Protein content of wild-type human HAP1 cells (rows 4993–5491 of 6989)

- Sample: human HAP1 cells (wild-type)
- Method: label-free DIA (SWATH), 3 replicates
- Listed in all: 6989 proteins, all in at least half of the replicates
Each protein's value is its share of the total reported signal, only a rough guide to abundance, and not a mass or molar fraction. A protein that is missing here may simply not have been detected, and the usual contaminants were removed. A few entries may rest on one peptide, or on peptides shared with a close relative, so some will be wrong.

gene	description	amount (ppm)	seen_in
RNF34	E3 ubiquitin-protein ligase RNF34	16	3/3
CHCHD10	Coiled-coil-helix-coiled-coil-helix domain-containing protein 10, mitochondrial	16	3/3
ANKRD50	Ankyrin repeat domain-containing protein 50	16	3/3
PYROXD1	Pyridine nucleotide-disulfide oxidoreductase domain-containing protein 1	16	3/3
RLIG1	RNA ligase 1	16	3/3
CARNMT1	Carnosine N-methyltransferase	16	3/3
ARMC5	Armadillo repeat-containing protein 5	16	3/3
HSCB	Iron-sulfur cluster co-chaperone protein HscB	16	3/3
PTCD1	Pentatricopeptide repeat-containing protein 1, mitochondrial	16	3/3
FBXO28	F-box only protein 28	16	3/3
MED25	Mediator of RNA polymerase II transcription subunit 25	16	3/3
RWDD2A	RWD domain-containing protein 2A	16	3/3
GOLGA7	Golgin subfamily A member 7	16	3/3
CBX1	Chromobox protein homolog 1	16	3/3
KLHL11	Kelch-like protein 11	16	3/3
COMMD1	COMM domain-containing protein 1	16	3/3
SNX7	Sorting nexin-7	16	3/3
SCRN3	Secernin-3	16	3/3
CDH10	Cadherin-10	16	3/3
BOLA2	BolA-like protein 2	16	3/3
SGPP1	Sphingosine-1-phosphate phosphatase 1	16	3/3
CBX5	Chromobox protein homolog 5	16	3/3
DTWD2	tRNA-uridine aminocarboxypropyltransferase 2	16	3/3
ANGEL2	Protein angel homolog 2	16	3/3
AGO1	Protein argonaute-1	16	3/3
ITFG1	T-cell immunomodulatory protein	16	3/3
TERF2	Telomeric repeat-binding factor 2	16	3/3
EEF2KMT	Protein-lysine N-methyltransferase EEF2KMT	16	3/3
PIMREG	Protein PIMREG	16	3/3
TPM2	Tropomyosin beta chain	16	3/3
TAF6L	TAF6-like RNA polymerase II p300/CBP-associated factor-associated factor 65 kDa subunit 6L	16	3/3
RPUSD1	RNA pseudouridylate synthase domain-containing protein 1	16	3/3
VPS37B	Vacuolar protein sorting-associated protein 37B	16	3/3
CTDSPL	CTD small phosphatase-like protein	16	3/3
TCF20	Transcription factor 20	16	3/3
GOLT1B	Vesicle transport protein GOT1B	16	3/3
GTF3A	Transcription factor IIIA	16	3/3
GRN	Progranulin	16	3/3
PIEZO1	Piezo-type mechanosensitive ion channel component 1	16	3/3
DYNC2I2	Cytoplasmic dynein 2 intermediate chain 2	16	3/3
TGFB1	Transforming growth factor beta-1 proprotein	16	3/3
LIN7C	Protein lin-7 homolog C	16	3/3
ODR4	Protein odr-4 homolog	16	3/3
GABPB1	GA-binding protein subunit beta-1	16	3/3
MAD2L1BP	MAD2L1-binding protein	16	3/3
RRS1	Ribosome biogenesis regulatory protein homolog	16	3/3
ACSF3	Malonate--CoA ligase ACSF3, mitochondrial	16	3/3
POLG	DNA polymerase subunit gamma-1	16	3/3
SMG9	Nonsense-mediated mRNA decay factor SMG9	16	3/3
TAB2	TGF-beta-activated kinase 1 and MAP3K7-binding protein 2	16	3/3
TRMU	Mitochondrial tRNA-specific 2-thiouridylase 1	16	3/3
ALG1	Chitobiosyldiphosphodolichol beta-mannosyltransferase	16	3/3
OS9	Protein OS-9	16	3/3
NEK6	Serine/threonine-protein kinase Nek6	16	3/3
STON1	Stonin-1	16	3/3
COQ6	Ubiquinone biosynthesis monooxygenase COQ6, mitochondrial	16	3/3
XRCC3	DNA repair protein XRCC3	16	3/3
NDUFB9	NADH dehydrogenase [ubiquinone] 1 beta subcomplex subunit 9	16	3/3
MARCHF5	E3 ubiquitin-protein ligase MARCHF5	16	3/3
CINP	Cyclin-dependent kinase 2-interacting protein	16	3/3
BLTP2	Bridge-like lipid transfer protein family member 2	16	3/3
TICAM1	TIR domain-containing adapter molecule 1	16	3/3
SSBP4	Single-stranded DNA-binding protein 4	16	3/3
TIFA	TRAF-interacting protein with FHA domain-containing protein A	16	3/3
PRKAB1	5'-AMP-activated protein kinase subunit beta-1	16	3/3
KBTBD6	Kelch repeat and BTB domain-containing protein 6	16	3/3
IKBKG	NF-kappa-B essential modulator	16	3/3
ANKRD46	Ankyrin repeat domain-containing protein 46	16	3/3
ITPRID2	Protein ITPRID2	16	3/3
STAT5B	Signal transducer and activator of transcription 5B	16	3/3
ARID1B	AT-rich interactive domain-containing protein 1B	16	3/3
FARS2	Phenylalanine--tRNA ligase, mitochondrial	16	3/3
GIMAP8	GTPase IMAP family member 8	16	3/3
NKTR	NK-tumor recognition protein	16	3/3
USP40	Ubiquitin carboxyl-terminal hydrolase 40	15	3/3
CDK16	Cyclin-dependent kinase 16	15	3/3
ABHD11	sn-1-specific diacylglycerol lipase ABHD11	15	3/3
ARL14EP	ARL14 effector protein	15	3/3
MCEE	Methylmalonyl-CoA epimerase, mitochondrial	15	3/3
ARHGEF5	Rho guanine nucleotide exchange factor 5	15	3/3
FAM177A1	Protein FAM177A1	15	3/3
TMEM184C	Transmembrane protein 184C	15	3/3
TYW3	tRNA wybutosine-synthesizing protein 3 homolog	15	3/3
ITPR2	Inositol 1,4,5-trisphosphate-gated calcium channel ITPR2	15	3/3
SLC12A4	Solute carrier family 12 member 4	15	3/3
SKI	Ski oncogene	15	3/3
FBXL18	F-box/LRR-repeat protein 18	15	3/3
AP4S1	AP-4 complex subunit sigma-1	15	3/3
ABCC4	ATP-binding cassette sub-family C member 4	15	3/3
EPHB3	Ephrin type-B receptor 3	15	3/3
MBOAT2	Membrane-bound glycerophospholipid O-acyltransferase 2	15	3/3
DYM	Dymeclin	15	3/3
CD99	CD99 antigen	15	3/3
MID1	E3 ubiquitin-protein ligase Midline-1	15	3/3
ZNF592	Zinc finger protein 592	15	3/3
NOCT	Nocturnin	15	3/3
GNAO1	Guanine nucleotide-binding protein G(o) subunit alpha	15	3/3
UBAP1	Ubiquitin-associated protein 1	15	3/3
DAAM1	Disheveled-associated activator of morphogenesis 1	15	3/3
PTPN13	Tyrosine-protein phosphatase non-receptor type 13	15	3/3
APC	Adenomatous polyposis coli protein	15	3/3
NCOA2	Nuclear receptor coactivator 2	15	3/3
DYNLT3	Dynein light chain Tctex-type 3	15	3/3
FLCN	Folliculin	15	3/3
ARID4B	AT-rich interactive domain-containing protein 4B	15	3/3
UPP1	Uridine phosphorylase 1	15	3/3
TTC33	Tetratricopeptide repeat protein 33	15	3/3
GAN	Gigaxonin	15	3/3
NKIRAS1	NF-kappa-B inhibitor-interacting Ras-like protein 1	15	3/3
SMARCAL1	SWI/SNF-related matrix-associated actin-dependent regulator of chromatin subfamily A-like protein 1	15	3/3
PPP1R13L	RelA-associated inhibitor	15	3/3
PPM1E	Protein phosphatase 1E	15	3/3
BET1	BET1 homolog	15	3/3
MOB3B	MOB kinase activator 3B	15	3/3
SESTD1	SEC14 domain and spectrin repeat-containing protein 1	15	3/3
YEATS2	YEATS domain-containing protein 2	15	3/3
LAGE3	EKC/KEOPS complex subunit LAGE3	15	3/3
WDR91	WD repeat-containing protein 91	15	3/3
AGPAT5	1-acyl-sn-glycerol-3-phosphate acyltransferase epsilon	15	3/3
MBD1	Methyl-CpG-binding domain protein 1	15	3/3
ABHD17C	Alpha/beta hydrolase domain-containing protein 17C	15	3/3
PAPOLG	Poly(A) polymerase gamma	15	3/3
AFF4	AF4/FMR2 family member 4	15	3/3
ZNHIT6	Box C/D snoRNA protein 1	15	3/3
TEDC1	Tubulin epsilon and delta complex protein 1	15	3/3
ZCCHC9	Zinc finger CCHC domain-containing protein 9	15	3/3
BLOC1S2	Biogenesis of lysosome-related organelles complex 1 subunit 2	15	3/3
FHDC1	FH2 domain-containing protein 1	15	2/3
ERH	Enhancer of rudimentary homolog	15	3/3
MTMR14	Phosphatidylinositol-3,5-bisphosphate 3-phosphatase MTMR14	15	3/3
RSBN1	Lysine-specific demethylase 9	15	3/3
LPP	Lipoma-preferred partner	15	3/3
KIF18B	Kinesin-like protein KIF18B	15	3/3
ATP7A	Copper-transporting ATPase 1	15	3/3
AP1G2	AP-1 complex subunit gamma-like 2	15	3/3
ALKBH6	Probable RNA/DNA demethylase ALKBH6	15	3/3
AFAP1	Actin filament-associated protein 1	15	3/3
TUT1	Speckle targeted PIP5K1A-regulated poly(A) polymerase	15	3/3
TRIM5	Tripartite motif-containing protein 5	15	3/3
ADNP2	Activity-dependent neuroprotector homeobox protein 2	15	3/3
ZFAND6	AN1-type zinc finger protein 6	15	3/3
TMOD2	Tropomodulin-2	15	3/3
PRKD1	Serine/threonine-protein kinase D1	15	3/3
IFI30	Gamma-interferon-inducible lysosomal thiol reductase	15	3/3
TEFM	Transcription elongation factor, mitochondrial	15	3/3
CCDC127	Coiled-coil domain-containing protein 127	15	3/3
ARL15	ADP-ribosylation factor-like protein 15	15	3/3
NAGA	Alpha-N-acetylgalactosaminidase	15	3/3
GMEB2	Glucocorticoid modulatory element-binding protein 2	15	3/3
SUV39H1	Histone-lysine N-methyltransferase SUV39H1	15	3/3
DMD	Dystrophin	15	3/3
SLC27A6	Long-chain fatty acid transport protein 6	15	2/3
GGCX	Vitamin K-dependent gamma-carboxylase	15	3/3
LRRC8A	Volume-regulated anion channel subunit LRRC8A	15	3/3
BLTP3B	Bridge-like lipid transfer protein family member 3B	15	3/3
KCTD9	BTB/POZ domain-containing protein KCTD9	15	3/3
POLG2	DNA polymerase subunit gamma-2	15	3/3
CASTOR2	Cytosolic arginine sensor for mTORC1 subunit 2	15	3/3
ATP6V0D2	V-type proton ATPase subunit d 2	15	3/3
TOR3A	Torsin-3A	15	3/3
COMMD7	COMM domain-containing protein 7	15	3/3
DOCK6	Dedicator of cytokinesis protein 6	15	3/3
IGF1R	Insulin-like growth factor 1 receptor	15	3/3
LRRC8D	Volume-regulated anion channel subunit LRRC8D	15	3/3
GNG4	Guanine nucleotide-binding protein G(I)/G(S)/G(O) subunit gamma-4	15	3/3
PPP3CB	Serine/threonine-protein phosphatase 2B catalytic subunit beta isoform	15	3/3
MICU1	Calcium uptake protein 1, mitochondrial	15	3/3
EPAS1	Endothelial PAS domain-containing protein 1	15	3/3
THOC7	THO complex subunit 7	15	3/3
XYLB	Xylulose kinase	15	3/3
TNRC6A	Trinucleotide repeat-containing gene 6A protein	15	3/3
KIF20B	Kinesin-like protein KIF20B	15	3/3
IQSEC1	IQ motif and SEC7 domain-containing protein 1	15	3/3
DDHD1	Phospholipase DDHD1	15	3/3
SUPT20H	Transcription factor SPT20 homolog	15	3/3
BECN1	Beclin-1	15	3/3
POF1B	Protein POF1B	15	3/3
CCND1	G1/S-specific cyclin-D1	15	3/3
HIRA	Protein HIRA	15	3/3
TM7SF3	Transmembrane 7 superfamily member 3	15	3/3
GDE1	Glycerophosphodiester phosphodiesterase 1	15	3/3
ZC3H4	Zinc finger CCCH domain-containing protein 4	15	3/3
ITSN2	Intersectin-2	15	3/3
PRMT9	Protein arginine N-methyltransferase 9	15	3/3
GTF2H1	General transcription factor IIH subunit 1	15	3/3
SELENOF	Selenoprotein F	15	3/3
NUBPL	Iron-sulfur cluster transfer protein NUBPL	15	3/3
TBL1X	F-box-like/WD repeat-containing protein TBL1X	15	3/3
DENND6A	Protein DENND6A	15	3/3
NECTIN1	Nectin-1	15	3/3
EZH1	Histone-lysine N-methyltransferase EZH1	15	3/3
CDC42EP4	Cdc42 effector protein 4	14	3/3
TRADD	Tumor necrosis factor receptor type 1-associated DEATH domain protein	14	3/3
NUDT9	ADP-ribose pyrophosphatase, mitochondrial	14	3/3
TADA1	Transcriptional adapter 1	14	3/3
USF2	Upstream stimulatory factor 2	14	3/3
CTSL	Procathepsin L	14	2/3
YIPF6	Protein YIPF6	14	3/3
VPS35L	VPS35 endosomal protein-sorting factor-like	14	3/3
TNFAIP2	Tumor necrosis factor alpha-induced protein 2	14	3/3
CCDC106	Coiled-coil domain-containing protein 106	14	3/3
TIMM29	Mitochondrial import inner membrane translocase subunit Tim29	14	3/3
DGKA	Diacylglycerol kinase alpha	14	3/3
DPYSL3	Dihydropyrimidinase-related protein 3	14	3/3
SLC39A3	Zinc transporter ZIP3	14	3/3
FOXP1	Forkhead box protein P1	14	3/3
PXDN	Peroxidasin homolog	14	3/3
RIC1	Guanine nucleotide exchange factor subunit RIC1	14	3/3
SDHC	Succinate dehydrogenase cytochrome b560 subunit, mitochondrial	14	3/3
CENPC	Centromere protein C	14	3/3
MPPED2	Metallophosphoesterase MPPED2	14	3/3
ABCB8	Mitochondrial potassium channel ATP-binding subunit	14	3/3
MT-ND5	NADH-ubiquinone oxidoreductase chain 5	14	3/3
MTFMT	Methionyl-tRNA formyltransferase, mitochondrial	14	3/3
PIP4K2B	Phosphatidylinositol 5-phosphate 4-kinase type-2 beta	14	3/3
APOBEC3C	DNA dC->dU-editing enzyme APOBEC-3C	14	3/3
DMAP1	DNA methyltransferase 1-associated protein 1	14	3/3
NISCH	Nischarin	14	3/3
FBRS	Probable fibrosin-1	14	3/3
MALT1	Mucosa-associated lymphoid tissue lymphoma translocation protein 1	14	3/3
RNF113A	E3 ubiquitin-protein ligase RNF113A	14	3/3
PBX2	Pre-B-cell leukemia transcription factor 2	14	3/3
DCAF5	DDB1- and CUL4-associated factor 5	14	3/3
OSBPL2	Oxysterol-binding protein-related protein 2	14	3/3
SLC17A5	Sialin	14	3/3
CCDC43	Coiled-coil domain-containing protein 43	14	3/3
SLC35F2	Solute carrier family 35 member F2	14	3/3
BICD1	Protein bicaudal D homolog 1	14	3/3
TRIM38	E3 ubiquitin-protein ligase TRIM38	14	3/3
CYP2S1	Cytochrome P450 2S1	14	3/3
NIBAN1	Protein Niban 1	14	3/3
PMM1	Phosphomannomutase 1	14	3/3
AKR1C1	Aldo-keto reductase family 1 member C1	14	3/3
SIL1	Nucleotide exchange factor SIL1	14	3/3
WRAP73	WD repeat-containing protein WRAP73	14	3/3
MLYCD	Malonyl-CoA decarboxylase, mitochondrial	14	3/3
HDHD3	Haloacid dehalogenase-like hydrolase domain-containing protein 3	14	3/3
SLC2A14	Solute carrier family 2, facilitated glucose transporter member 14	14	3/3
RHOF	Rho-related GTP-binding protein RhoF	14	3/3
ZNF217	Zinc finger protein 217	14	3/3
SCARF2	Scavenger receptor class F member 2	14	3/3
ZNF106	Zinc finger protein 106	14	3/3
N4BP1	NEDD4-binding protein 1	14	3/3
UEVLD	Ubiquitin-conjugating enzyme E2 variant 3	14	3/3
DUS1L	tRNA-dihydrouridine(16/17) synthase [NAD(P)(+)]-like	14	3/3
GALNT1	Polypeptide N-acetylgalactosaminyltransferase 1	14	3/3
TSSC4	U5 small nuclear ribonucleoprotein TSSC4	14	3/3
DDX11	ATP-dependent DNA helicase DDX11	14	3/3
WDR47	WD repeat-containing protein 47	14	3/3
BCHE	Cholinesterase	14	3/3
COX18	Cytochrome c oxidase assembly protein COX18, mitochondrial	14	3/3
NOP53	Ribosome biogenesis protein NOP53	14	3/3
LARP6	La-related protein 6	14	3/3
PRKCZ	Protein kinase C zeta type	14	3/3
FASTKD1	FAST kinase domain-containing protein 1, mitochondrial	14	3/3
CC2D1B	Coiled-coil and C2 domain-containing protein 1B	14	3/3
STARD10	START domain-containing protein 10	14	3/3
EEF1AKMT2	EEF1A lysine methyltransferase 2	14	3/3
TTC39C	Tetratricopeptide repeat protein 39C	14	3/3
ZMYM1	Zinc finger MYM-type protein 1	14	3/3
ATM	Serine-protein kinase ATM	14	3/3
ATP2B4	Plasma membrane calcium-transporting ATPase 4	14	3/3
PLCG2	1-phosphatidylinositol 4,5-bisphosphate phosphodiesterase gamma-2	14	3/3
KIF1C	Kinesin-like protein KIF1C	14	3/3
TLK1	Serine/threonine-protein kinase tousled-like 1	14	3/3
RHOC	Rho-related GTP-binding protein RhoC	14	3/3
UNC119	Protein unc-119 homolog A	14	3/3
EOGT	EGF domain-specific O-linked N-acetylglucosamine transferase	14	3/3
CCNY	Cyclin-Y	14	3/3
CNTNAP4	Contactin-associated protein-like 4	14	2/3
COX16	Cytochrome c oxidase assembly protein COX16 homolog, mitochondrial	14	3/3
IFT52	Intraflagellar transport protein 52 homolog	14	3/3
DIS3L	DIS3-like exonuclease 1	14	3/3
ZHX2	Zinc fingers and homeoboxes protein 2	14	3/3
HPS3	BLOC-2 complex member HPS3	14	3/3
RRN3	RNA polymerase I-specific transcription initiation factor RRN3	14	3/3
CMIP	C-Maf-inducing protein	14	3/3
DNMT3B	DNA (cytosine-5)-methyltransferase 3B	14	3/3
MRC2	C-type mannose receptor 2	14	3/3
WDCP	WD repeat and coiled-coil-containing protein	14	3/3
KCTD3	BTB/POZ domain-containing protein KCTD3	14	3/3
SLC44A2	Choline transporter-like protein 2	14	3/3
GCH1	GTP cyclohydrolase 1	14	2/3
RAB5IF	GEL complex subunit OPTI	14	3/3
SLC20A1	Sodium-dependent phosphate transporter 1	14	2/3
RELL1	RELT-like protein 1	14	3/3
STBD1	Starch-binding domain-containing protein 1	14	3/3
TRPS1	Zinc finger transcription factor Trps1	14	3/3
IFT172	Intraflagellar transport protein 172 homolog	14	3/3
BRCA1	Breast cancer type 1 susceptibility protein	14	3/3
FAM20B	Glycosaminoglycan xylosylkinase	14	3/3
THNSL1	Threonine synthase-like 1	14	3/3
LRCH1	Leucine-rich repeat and calponin homology domain-containing protein 1	14	3/3
FEM1B	Protein fem-1 homolog B	14	3/3
CHKA	Choline kinase alpha	14	3/3
C19orf47	Uncharacterized protein C19orf47	14	3/3
ANTXR1	Anthrax toxin receptor 1	14	3/3
HOMER3	Homer protein homolog 3	14	3/3
RPAP2	Putative RNA polymerase II subunit B1 CTD phosphatase RPAP2	14	3/3
COQ4	Ubiquinone biosynthesis protein COQ4 homolog, mitochondrial	14	3/3
SH3BGRL3	SH3 domain-binding glutamic acid-rich-like protein 3	14	3/3
F13A1	Coagulation factor XIII A chain	14	3/3
RASA1	Ras GTPase-activating protein 1	14	3/3
MMS22L	Protein MMS22-like	13	3/3
GNPDA2	Glucosamine-6-phosphate deaminase 2	13	3/3
CSTF2T	Cleavage stimulation factor subunit 2 tau variant	13	3/3
TMEM126B	Complex I assembly factor TMEM126B, mitochondrial	13	3/3
KYAT1	Kynurenine--oxoglutarate transaminase 1	13	3/3
RFX3	Transcription factor RFX3	13	3/3
MFN1	Mitofusin-1	13	3/3
C6orf47	Uncharacterized protein C6orf47	13	3/3
MAOB	Amine oxidase [flavin-containing] B	13	3/3
PALM	Paralemmin-1	13	3/3
HEATR5A	HEAT repeat-containing protein 5A	13	3/3
SLC39A6	Zinc transporter ZIP6	13	3/3
DNAAF2	Protein kintoun	13	3/3
CACNB2	Voltage-dependent L-type calcium channel subunit beta-2	13	3/3
BNIP3L	BCL2/adenovirus E1B 19 kDa protein-interacting protein 3-like	13	3/3
PEDS1	Plasmanylethanolamine desaturase 1	13	3/3
PNPLA2	Patatin-like phospholipase domain-containing protein 2	13	3/3
ASPM	Abnormal spindle-like microcephaly-associated protein	13	3/3
ARMH3	Armadillo-like helical domain-containing protein 3	13	3/3
MYO19	Unconventional myosin-XIX	13	3/3
TSPAN3	Tetraspanin-3	13	3/3
OGDHL	2-oxoglutarate dehydrogenase-like, mitochondrial	13	3/3
SLC27A3	Long-chain fatty acid transport protein 3	13	3/3
SNX15	Sorting nexin-15	13	3/3
ISL2	Insulin gene enhancer protein ISL-2	13	3/3
ZNF219	Zinc finger protein 219	13	3/3
FBXO5	F-box only protein 5	13	3/3
PTMS	Parathymosin	13	3/3
CHMP4A	Charged multivesicular body protein 4a	13	3/3
MED30	Mediator of RNA polymerase II transcription subunit 30	13	3/3
DESI2	Deubiquitinase DESI2	13	3/3
RAD17	Cell cycle checkpoint protein RAD17	13	3/3
TNFRSF10A	Tumor necrosis factor receptor superfamily member 10A	13	3/3
NFX1	Transcriptional repressor NF-X1	13	3/3
ARHGEF12	Rho guanine nucleotide exchange factor 12	13	3/3
MID1IP1	Mid1-interacting protein 1	13	3/3
MSANTD2	Myb/SANT-like DNA-binding domain-containing protein 2	13	3/3
PITPNC1	Cytoplasmic phosphatidylinositol transfer protein 1	13	3/3
TNFRSF10B	Tumor necrosis factor receptor superfamily member 10B	13	3/3
EFHD1	EF-hand domain-containing protein D1	13	3/3
HAPLN3	Hyaluronan and proteoglycan link protein 3	13	3/3
CTIF	CBP80/20-dependent translation initiation factor	13	3/3
MBIP	MAP3K12-binding inhibitory protein 1	13	3/3
NPRL3	GATOR1 complex protein NPRL3	13	3/3
PNPLA6	Patatin-like phospholipase domain-containing protein 6	13	3/3
IKBKB	Inhibitor of nuclear factor kappa-B kinase subunit beta	13	3/3
MECP2	Methyl-CpG-binding protein 2	13	3/3
ERCC1	DNA excision repair protein ERCC-1	13	3/3
ELP5	Elongator complex protein 5	13	2/3
PUS7L	Pseudouridylate synthase PUS7L	13	3/3
RNF220	E3 ubiquitin-protein ligase RNF220	13	3/3
CD44	CD44 antigen	13	3/3
RIOK3	Serine/threonine-protein kinase RIO3	13	3/3
TRPT1	tRNA 2'-phosphotransferase 1	13	3/3
EIF4ENIF1	Eukaryotic translation initiation factor 4E transporter	13	3/3
SETMAR	Histone-lysine N-methyltransferase SETMAR	13	3/3
SEMA4C	Semaphorin-4C	13	3/3
METTL17	Ribosome assembly protein METTL17, mitochondrial	13	3/3
C2CD5	C2 domain-containing protein 5	13	3/3
ABHD17B	Alpha/beta hydrolase domain-containing protein 17B	13	3/3
KLHL25	Kelch-like protein 25	13	3/3
WNK2	Serine/threonine-protein kinase WNK2	13	3/3
RAD54L2	Helicase ARIP4	13	3/3
CORO2A	Coronin-2A	13	3/3
NDUFA3	NADH dehydrogenase [ubiquinone] 1 alpha subcomplex subunit 3	13	3/3
JPT1	Jupiter microtubule associated homolog 1	13	3/3
RCN1	Reticulocalbin-1	13	3/3
KMT2B	Histone-lysine N-methyltransferase 2B	13	3/3
PAN3	PAN2-PAN3 deadenylation complex subunit PAN3	13	3/3
HYPK	Huntingtin-interacting protein K	13	3/3
SHKBP1	SH3KBP1-binding protein 1	13	3/3
RCCD1	RCC1 domain-containing protein 1	13	3/3
WASHC3	WASH complex subunit 3	13	3/3
CELF2	CUGBP Elav-like family member 2	13	3/3
ENDOD1	Endonuclease domain-containing 1 protein	13	3/3
CANT1	Soluble calcium-activated nucleotidase 1	13	3/3
NSUN4	5-cytosine rRNA methyltransferase NSUN4	13	3/3
PARP14	Protein mono-ADP-ribosyltransferase PARP14	13	3/3
RASSF2	Ras association domain-containing protein 2	13	3/3
TRAPPC13	Trafficking protein particle complex subunit 13	13	3/3
AGPAT3	1-acyl-sn-glycerol-3-phosphate acyltransferase gamma	13	3/3
ZNF813	Zinc finger protein 813	13	3/3
SIRT2	NAD-dependent protein deacetylase sirtuin-2	13	3/3
CIR1	Corepressor interacting with RBPJ 1	13	3/3
OSBPL10	Oxysterol-binding protein-related protein 10	13	3/3
ACSF2	Medium-chain acyl-CoA ligase ACSF2, mitochondrial	13	3/3
MAU2	MAU2 chromatid cohesion factor homolog	13	3/3
CDK8	Cyclin-dependent kinase 8	13	3/3
FREM2	FRAS1-related extracellular matrix protein 2	13	3/3
ZCCHC17	Zinc finger CCHC domain-containing protein 17	13	3/3
TBC1D10B	TBC1 domain family member 10B	13	3/3
HOMER2	Homer protein homolog 2	13	3/3
FMNL2	Formin-like protein 2	13	3/3
KATNAL1	Katanin p60 ATPase-containing subunit A-like 1	13	3/3
OSGEPL1	tRNA N6-adenosine threonylcarbamoyltransferase, mitochondrial	13	3/3
DVL1	Segment polarity protein dishevelled homolog DVL-1	13	3/3
DCAF4	DDB1- and CUL4-associated factor 4	13	3/3
SESN2	Sestrin-2	13	3/3
L3MBTL2	Lethal(3)malignant brain tumor-like protein 2	13	3/3
CDC7	Cell division cycle 7-related protein kinase	13	3/3
DENND1A	DENN domain-containing protein 1A	13	3/3
ARHGAP19	Rho GTPase-activating protein 19	13	3/3
AKT3	RAC-gamma serine/threonine-protein kinase	13	3/3
GLUD2	Glutamate dehydrogenase 2, mitochondrial	13	3/3
BRIP1	Fanconi anemia group J protein	13	3/3
CPTP	Ceramide-1-phosphate transfer protein	13	3/3
COG3	Conserved oligomeric Golgi complex subunit 3	13	3/3
TBC1D17	TBC1 domain family member 17	13	3/3
RAPGEF1	Rap guanine nucleotide exchange factor 1	13	3/3
MIDEAS	Mitotic deacetylase-associated SANT domain protein	13	3/3
PDCD5	Programmed cell death protein 5	13	3/3
ARID5B	AT-rich interactive domain-containing protein 5B	13	3/3
USP1	Ubiquitin carboxyl-terminal hydrolase 1	13	3/3
PLPP6	Polyisoprenoid diphosphate/phosphate phosphohydrolase PLPP6	13	3/3
BLOC1S4	Biogenesis of lysosome-related organelles complex 1 subunit 4	13	3/3
PTP4A2	Protein tyrosine phosphatase type IVA 2	13	3/3
CGNL1	Cingulin-like protein 1	13	3/3
CDKN3	Cyclin-dependent kinase inhibitor 3	13	3/3
DERL2	Derlin-2	13	3/3
GTPBP6	Putative GTP-binding protein 6	13	3/3
RMC1	Regulator of MON1-CCZ1 complex	13	3/3
AK1	Adenylate kinase isoenzyme 1	13	3/3
CDC42BPA	Serine/threonine-protein kinase MRCK alpha	13	3/3
FGFR1	Fibroblast growth factor receptor 1	13	3/3
D2HGDH	D-2-hydroxyglutarate dehydrogenase, mitochondrial	13	3/3
SMYD2	N-lysine methyltransferase SMYD2	13	3/3
RAPH1	Ras-associated and pleckstrin homology domains-containing protein 1	13	3/3
SIRT6	NAD-dependent protein deacylase sirtuin-6	13	3/3
PPM1L	Protein phosphatase 1L	13	3/3
PBXIP1	Pre-B-cell leukemia transcription factor-interacting protein 1	13	3/3
FIG4	Polyphosphoinositide phosphatase	13	3/3
PLPP1	Phospholipid phosphatase 1	13	3/3
TBCEL	Tubulin-specific chaperone cofactor E-like protein	13	3/3
GEN1	Flap endonuclease GEN homolog 1	13	3/3
CACUL1	CDK2-associated and cullin domain-containing protein 1	13	3/3
GCHFR	GTP cyclohydrolase 1 feedback regulatory protein	13	3/3
FAM76B	Protein FAM76B	13	3/3
CCT6B	T-complex protein 1 subunit zeta-2	13	3/3
NR2F2	COUP transcription factor 2	13	3/3
ALAS1	5-aminolevulinate synthase, non-specific, mitochondrial	13	3/3
MZT1	Mitotic-spindle organizing protein 1	13	3/3
ZDHHC17	Palmitoyltransferase ZDHHC17	13	3/3
TM2D3	TM2 domain-containing protein 3	13	3/3
DYRK1A	Dual specificity tyrosine-phosphorylation-regulated kinase 1A	13	3/3
RANBP10	Ran-binding protein 10	13	3/3
HERC5	E3 ISG15--protein ligase HERC5	13	3/3
UBE2J2	Ubiquitin-conjugating enzyme E2 J2	13	3/3
PRDM2	PR domain zinc finger protein 2	13	3/3
OXR1	Oxidation resistance protein 1	13	3/3
ZNF451	E3 SUMO-protein ligase ZNF451	13	3/3
ADGRE5	Adhesion G protein-coupled receptor E5	13	3/3
LGR4	Leucine-rich repeat-containing G-protein coupled receptor 4	12	3/3
ARRB1	Beta-arrestin-1	12	3/3
HIF1AN	Hypoxia-inducible factor 1-alpha inhibitor	12	3/3
CACNA2D1	Voltage-dependent calcium channel subunit alpha-2/delta-1	12	3/3
CLK1	Dual specificity protein kinase CLK1	12	3/3
CEP135	Centrosomal protein of 135 kDa	12	3/3
ALG9	Alpha-1,2-mannosyltransferase ALG9	12	3/3
ZNF384	Zinc finger protein 384	12	3/3
NAGLU	Alpha-N-acetylglucosaminidase	12	3/3
SPATS2	Spermatogenesis-associated serine-rich protein 2	12	3/3
MRPL49	Large ribosomal subunit protein mL49	12	3/3
PCGF2	Polycomb group RING finger protein 2	12	3/3
EDEM3	ER degradation-enhancing alpha-mannosidase-like protein 3	12	3/3
PDAP1	28 kDa heat- and acid-stable phosphoprotein	12	3/3
MIS18BP1	Mis18-binding protein 1	12	3/3
GALT	Galactose-1-phosphate uridylyltransferase	12	3/3
SH3KBP1	SH3 domain-containing kinase-binding protein 1	12	3/3
SASS6	Spindle assembly abnormal protein 6 homolog	12	3/3
TAF8	Transcription initiation factor TFIID subunit 8	12	3/3
ATE1	Arginyl-tRNA--protein transferase 1	12	3/3
SQOR	Sulfide:quinone oxidoreductase, mitochondrial	12	3/3
HINT2	Adenosine 5'-monophosphoramidase HINT2	12	3/3
CENPB	Major centromere autoantigen B	12	3/3
RBMS2	RNA-binding motif, single-stranded-interacting protein 2	12	3/3
MED22	Mediator of RNA polymerase II transcription subunit 22	12	3/3
C4A	Complement C4-A	12	3/3
RECQL5	ATP-dependent DNA helicase Q5	12	3/3
GOSR2	Golgi SNAP receptor complex member 2	12	3/3
LRPAP1	Alpha-2-macroglobulin receptor-associated protein	12	3/3
NOL4L	Nucleolar protein 4-like	12	3/3
C1GALT1	Glycoprotein-N-acetylgalactosamine 3-beta-galactosyltransferase 1	12	3/3
ASAP3	Arf-GAP with SH3 domain, ANK repeat and PH domain-containing protein 3	12	3/3
SIKE1	Suppressor of IKBKE 1	12	3/3
PEAK1	Inactive tyrosine-protein kinase PEAK1	12	3/3
RBSN	Rabenosyn-5	12	3/3
RAB28	Ras-related protein Rab-28	12	3/3
NOTCH3	Neurogenic locus notch homolog protein 3	12	3/3
ODF2	Outer dense fiber protein 2	12	3/3
INPP5K	Inositol polyphosphate 5-phosphatase K	12	3/3
ULBP3	UL16-binding protein 3	12	3/3
MSRA	Mitochondrial peptide methionine sulfoxide reductase	12	3/3
TP53I11	Tumor protein p53-inducible protein 11	12	3/3
TBCK	TBC domain-containing protein kinase-like protein	12	3/3
KLRG2	Killer cell lectin-like receptor subfamily G member 2	12	3/3
NID2	Nidogen-2	12	3/3